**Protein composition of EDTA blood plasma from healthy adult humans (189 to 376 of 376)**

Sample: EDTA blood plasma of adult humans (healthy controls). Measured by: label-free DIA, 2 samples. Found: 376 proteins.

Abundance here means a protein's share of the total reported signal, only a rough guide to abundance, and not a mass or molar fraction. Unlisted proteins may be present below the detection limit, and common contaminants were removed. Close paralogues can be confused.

| gene name | accession | share (ppm) |
| --- | --- | --- |
| GP1BA | P07359 | 60 |
| TLN1 | Q9Y490 | 60 |
| SHBG | P04278 | 57 |
| TGFBI | Q15582 | 55 |
| IGHV1OR21-1 | A6NJS3 | 55 |
| SELL | P14151 | 54 |
| HGFAC | Q04756 | 54 |
| MBL2 | P11226 | 54 |
| CDH5 | P33151 | 53 |
| MASP1 | P48740 | 52 |
| PLTP | P55058 | 50 |
| CFHR3/CFHR4 | Q02985 | 49 |
| TUBB1 | Q9H4B7 | 48 |
| CA1 | P00915 | 47 |
| PTGDS | P41222 | 46 |
| CRP | P02741 | 46 |
| ITGA2B | P08514 | 46 |
| APOF | Q13790 | 46 |
| RAP1B/RAP1A | P61224 | 45 |
| C1RL | Q9NZP8 | 44 |
| ABCB9 | Q9NP78 | 43 |
| CD14 | P08571 | 40 |
| FCGR3A | P08637 | 38 |
| ACTC1/ACTA1 | P68032 | 38 |
| IGHV1-69 | P01742 | 37 |
| IGLV1-51 | P01701 | 37 |
| IGHD | P01880 | 36 |
| SH3BGRL3 | Q9H299 | 36 |
| MYL6 | P60660 | 35 |
| VCL | P18206 | 34 |
| IGLC3 | P0CG06 | 33 |
| IGLV2-11 | P01706 | 31 |
| F11 | P03951 | 30 |
| MYH9 | P35579 | 29 |
| MST1 | P26927 | 29 |
| PIGR | P01833 | 28 |
| ACTN1 | P12814 | 28 |
| F7 | P08709 | 27 |
| GP1BB | P13224 | 27 |
| VASN | Q6EMK4 | 27 |
| TUBB | P07437 | 27 |
| YWHAZ | P63104 | 27 |
| RNF123 | Q5XPI4 | 27 |
| TAGLN2 | P37802 | 26 |
| PKM | P14618 | 26 |
| TFRC | P02786 | 26 |
| FCGBP | Q9Y6R7 | 26 |
| DBH | P09172 | 26 |
| CRISP3 | P54108 | 26 |
| FCN2 | Q15485 | 25 |
| ZYX | Q15942 | 25 |
| CD44 | P16070 | 25 |
| TUBA1B/TUBA1A/TUBA1C | P68363 | 25 |
| PI16 | Q6UXB8 | 25 |
| PRDX2 | P32119 | 24 |
| TUBA4A | P68366 | 23 |
| ITGB3 | P05106 | 23 |
| FERMT3 | Q86UX7 | 22 |
| VNN1 | O95497 | 22 |
| LCP1 | P13796 | 22 |
| QSOX1 | O00391 | 21 |
| HSPA5 | P11021 | 21 |
| S100A8 | P05109 | 21 |
| ADIPOQ | Q15848 | 21 |
| CTBS | Q01459 | 19 |
| B2M | P61769 | 18 |
| ALDOA | P04075 | 18 |
| LDHB | P07195 | 18 |
| CRTAC1 | Q9NQ79 | 18 |
| PROZ | P22891 | 17 |
| EFEMP1 | Q12805 | 17 |
| LDHA | P00338 | 16 |
| MMP2 | P08253 | 16 |
| SPP2 | Q13103 | 16 |
| CFHR5 | Q9BXR6 | 14 |
| PLXDC2 | Q6UX71 | 14 |
| ANG | P03950 | 14 |
| PLEK | P08567 | 14 |
| IL1RAP | Q9NPH3 | 14 |
| IGFBP2 | P18065 | 14 |
| SPARC | P09486 | 13 |
| COMP | P49747 | 13 |
| ILK | Q13418 | 13 |
| MMRN1 | Q13201 | 13 |
| CHPF | Q8IZ52 | 12 |
| GGH | Q92820 | 12 |
| BLVRB | P30043 | 12 |
| CETP | P11597 | 12 |
| HSPA8 | P11142 | 12 |
| CNTN1 | Q12860 | 12 |
| CHL1 | O00533 | 12 |
| GP5 | P40197 | 12 |
| ENO1 | P06733 | 11 |
| PCYOX1 | Q9UHG3 | 11 |
| PDIA3 | P30101 | 11 |
| HSP90B1 | P14625 | 11 |
| COLEC11 | Q9BWP8 | 11 |
| COL18A1 | P39060 | 11 |
| HSPG2 | P98160 | 10 |
| CA2 | P00918 | 10 |
| MSN | P26038 | 10 |
| IGHV4OR15-8 | A6NJ16 | 10 |
| PVR | P15151 | 10 |
| IGFBP6 | P24592 | 10 |
| PDLIM1 | O00151 | 9.8 |
| MYL9 | P24844 | 9.8 |
| SOD3 | P08294 | 9.8 |
| NCAM1 | P13591 | 9.8 |
| RARRES2 | Q99969 | 9.4 |
| SAA2 | P0DJI9 | 9.2 |
| PPIA | P62937 | 9.2 |
| IGFBP4 | P22692 | 9.2 |
| OAF | Q86UD1 | 9.1 |
| CFL1 | P23528 | 9 |
| TNXB | P22105 | 8.9 |
| TPI1 | P60174 | 8.8 |
| PCOLCE | Q15113 | 8.5 |
| GAPDH | P04406 | 8.1 |
| PROCR | Q9UNN8 | 7.9 |
| VCAM1 | P19320 | 7.9 |
| COL6A3 | P12111 | 7.5 |
| APOA5 | Q6Q788 | 7.3 |
| LILRA3 | Q8N6C8 | 7.2 |
| LCN2 | P80188 | 7 |
| CDH13 | P55290 | 6.7 |
| HLA-B | P01889 | 6.7 |
| FTL | P02792 | 6.7 |
| LMAN2 | Q12907 | 6.6 |
| CAP1 | Q01518 | 6.5 |
| COL6A1 | P12109 | 6.4 |
| VASP | P50552 | 6.3 |
| RNASE1 | P07998 | 6.2 |
| REG1A | P05451 | 6 |
| S100A9 | P06702 | 5.6 |
| PEPD | P12955 | 5.5 |
| PCSK9 | Q8NBP7 | 5.5 |
| ALDOB | P05062 | 5.3 |
| CAT | P04040 | 5.3 |
| CDH1 | P12830 | 5.2 |
| SLC4A1 | P02730 | 5.2 |
| PF4 | P02776 | 5 |
| NAGLU | P54802 | 4.9 |
| THBS4 | P35443 | 4.6 |
| ABI3BP | Q7Z7G0 | 4.6 |
| PTPRG | P23470 | 4.5 |
| PEBP4 | Q96S96 | 4.1 |
| ADAMTS13 | Q76LX8 | 4.1 |
| NID1 | P14543 | 4.1 |
| LYVE1 | Q9Y5Y7 | 4.1 |
| ROBO4 | Q8WZ75 | 4.1 |
| ADAMTSL4 | Q6UY14 | 4 |
| IGFBP7 | Q16270 | 3.7 |
| NRP1 | O14786 | 3.7 |
| LTBP1 | Q14766 | 3.4 |
| SOD2 | P04179 | 3.3 |
| MENT | Q9BUN1 | 3 |
| MCAM | P43121 | 2.9 |
| HSPB1 | P04792 | 2.9 |
| SPARCL1 | Q14515 | 2.8 |
| CST6 | Q15828 | 2.8 |
| ATP5F1A | P25705 | 2.7 |
| OGN | P20774 | 2.7 |
| FBLN5 | Q9UBX5 | 2.7 |
| DAG1 | Q14118 | 2.6 |
| ITLN1 | Q8WWA0 | 2.5 |
| CAVIN2 | O95810 | 2.4 |
| FGL1 | Q08830 | 2 |
| IDH2 | P48735 | 1.9 |
| ATP5F1B | P06576 | 1.8 |
| ANPEP | P15144 | 1.6 |
| TKT | P29401 | 1.6 |
| RNASE4 | P34096 | 1.6 |
| SPINK5 | Q9NQ38 | 1.5 |
| ASGR2 | P07307 | 1.4 |
| CCN3 | P48745 | 1.2 |
| TMSB4X | P62328 | 1.2 |
| MB | P02144 | 1.1 |
| CHI3L1 | P36222 | 1.1 |
| HTRA1 | Q92743 | 0.98 |
| BASP1 | P80723 | 0.97 |
| HYOU1 | Q9Y4L1 | 0.9 |
| TGOLN2 | O43493 | 0.85 |
| INHBC | P55103 | 0.8 |
| NUCB1 | Q02818 | 0.66 |
| DMKN | Q6E0U4 | 0.43 |
| CD59 | P13987 | 0.29 |
| CHGA | P10645 | 0.21 |
| PTX3 | P26022 | 0.11 |